Sus scrofa CDIPT (CDP-diacylglycerol--inositol 3-phosphatidyltransferase) [D0G6R6]

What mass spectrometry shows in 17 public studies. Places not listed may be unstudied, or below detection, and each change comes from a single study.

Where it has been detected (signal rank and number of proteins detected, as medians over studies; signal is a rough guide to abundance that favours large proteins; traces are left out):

• pancreatic ductal organoids; #1100 of 8300 (1 study)
• liver; #990 of 5600 (1 study)
• artery; #720 of 2100 (1 study)
• pancreas; #1300 of 6500 (2 studies, 1100 to 1400)
• lung; #1500 of 6100 (1 study)
• oocytes; #800 of 1700 (1 study)
• lung; #1300 of 4600 (1 study)
• heart; #1000 of 2400 (1 study)
• distal colon; #1300 of 3200 (1 study)
• pituitary gland; #2100 of 6400 (1 study)
• stomach fundus; #1600 of 2400 (1 study)
• cecum; #2000 of 3500 (1 study)
• proximal colon; #2000 of 3500 (1 study)
• caudate nucleus; #2500 of 5100 (1 study)
• kidney; #2100 of 3300 (1 study)
• granulosa cells; #2100 of 3100 (1 study)
• longissimus dorsi muscle; #2800 of 5100 (1 study)
• anterior pituitary cells; #3500 of 6400 (1 study)

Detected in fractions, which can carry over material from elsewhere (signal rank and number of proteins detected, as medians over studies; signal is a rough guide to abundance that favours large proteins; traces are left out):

• artery, decellularized extracellular matrix; #520 of 2400 (1 study)

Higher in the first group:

• backfat of Ningxiang barrow pigs; 240 days vs 60 days of age: 1.4-fold (n=3)
• longissimus dorsi muscle of small-body Lijiang pigs; 6 months vs 0 months old, small-body Lijiang pigs: 1.6-fold (n=3)